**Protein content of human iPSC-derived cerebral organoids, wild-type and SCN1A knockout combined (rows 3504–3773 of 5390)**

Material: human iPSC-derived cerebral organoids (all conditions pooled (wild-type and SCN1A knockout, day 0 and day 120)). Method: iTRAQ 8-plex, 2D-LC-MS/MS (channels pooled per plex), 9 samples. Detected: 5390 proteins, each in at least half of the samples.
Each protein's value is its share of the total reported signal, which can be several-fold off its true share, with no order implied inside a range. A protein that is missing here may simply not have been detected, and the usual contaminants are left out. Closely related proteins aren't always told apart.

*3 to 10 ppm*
* AAR2
* ABCC1
* ABHD12
* ACOT8
* ACOX3
* ACSS3
* ADGRG1
* ADO
* AFG2A
* AGAP1
* AGAP3
* AGPAT4
* AKAP8
* ANLN
* ARHGEF12
* ARID3A
* ARMC8
* ATG5
* ATP11C
* ATXN2
* AUP1
* AURKB
* B2M
* B4GAT1
* BCL2L13
* BRSK1
* BTBD17
* C11orf68
* C1orf122
* C1orf50
* C9orf78
* CA14
* CAMSAP2
* CBFB
* CCDC86
* CCDC88A
* CCDC90B
* CCNK
* CDC40
* CDC42BPA
* CDCA7L
* CDK2
* CHAF1A
* CHAF1B
* CHCHD6
* CLPTM1L
* CLTCL1
* CMTR1
* CSRP1
* CST3
* CSTF2
* CYTH2/CYTH3
* DAGLB
* DCC
* DCTD
* DDX52
* DDX56
* DEGS1
* DLG3
* DPH5
* DR1
* EARS2
* EEFSEC
* EFR3A
* EHMT2
* EI24
* EMC3
* ERCC6L
* ETHE1
* EVL
* EXOSC8
* FADD
* FASTKD2
* FBLIM1
* FGD4
* FKBP15
* FLVCR1
* FZD7/FZD2
* GCHFR
* GGPS1
* GID8
* GMPPA
* GNPDA2
* GON7
* GOPC
* GOSR1
* GPR89B/GPR89A
* GRAMD1A
* GTPBP10
* GUCY1B1
* HAX1
* HDDC2
* HERC2
* HERC4
* HID1
* HIGD1A
* HMGCL
* HMGN2
* HMGN4
* HOOK3
* HTRA2
* IFT25
* INPP1
* JAGN1
* JMJD6
* KAT7
* KHDRBS3
* KIAA0513
* KIF13B
* KIF22
* KLHL7
* KNOP1
* KRT20
* LAMTOR4
* LCK
* LDLR
* LEMD3
* LGMN
* LIN28B
* LTV1
* MAVS
* MCCC1
* MDC1
* ME1
* MED4
* METTL13
* MEX3A
* MFSD10
* MIEN1
* MMAB
* MPG
* MPV17
* MRI1
* MRPL2
* MRPL20
* MRPL54
* MRRF
* MRS2
* NAT14
* NDC1
* NECTIN2
* NFYA
* NID1
* NIPBL
* NMD3
* NOL7
* NSG2
* NUDT16
* NVL
* ODR4
* OGFOD1
* ORC2
* ORC5
* ORMDL2
* OXA1L
* PACSIN1
* PALLD
* PAPSS2
* PCSK1N
* PCYT1B
* PDLIM4
* PDZD11
* PGK2
* PHAX
* PHKB
* PHLDB1
* PIMREG
* PLTP
* PNPLA8
* POGLUT1
* POGLUT3
* POLR1E
* POLR2G
* POLR2I
* POLR3A
* POLR3D
* POP1
* PPCS
* PRC1
* PRCC
* PRKD2
* PROM1
* PTDSS1
* PTPN9
* RABAC1
* RABGEF1
* RABL3
* RABL6
* RAC3
* RANBP6
* RAP2A
* REL
* RFTN1
* RGMA
* RHOT2
* RIMOC1
* RNF114
* RNF213
* ROBO1
* RPP40
* RPRD2
* RRP7A
* RUFY1
* SAAL1
* SCAMP2
* SCPEP1
* SEL1L
* SENP3
* SEZ6L2
* SFRP1
* SH3BP4
* SIGMAR1
* SIRT2
* SIRT3
* SLC4A1AP
* SLC5A3
* SMARCD2
* SNRNP27
* SNX30
* SPTBN4
* SPTLC2
* SRSF4
* STOM
* SUPT4H1
* TAF7
* TARS2
* TBC1D10B
* TBC1D4
* TBC1D9B
* TCEAL3/TCEAL6
* TDP1
* TENM3
* THUMPD3
* TIMM17B
* TMCO1
* TMEFF1
* TMEM132A
* TMEM209
* TMEM30A
* TOR1AIP2
* TPMT
* TRAF6
* TRIM32
* TSC22D1
* TTC5
* TTC9C
* TTK
* UBE2L6
* UBE2R2
* UFSP2
* UNG
* URM1
* UTF1
* UTP6
* VIRMA
* VLDLR
* VPS37B
* WASF3
* WDR45B
* WIPI2
* XPO4
* YRDC
* YTHDC2
* YTHDF3
* ZC3H11A
* ZMAT2
* ZMYM3
* ZNF281
* ZNF48
* ZNF483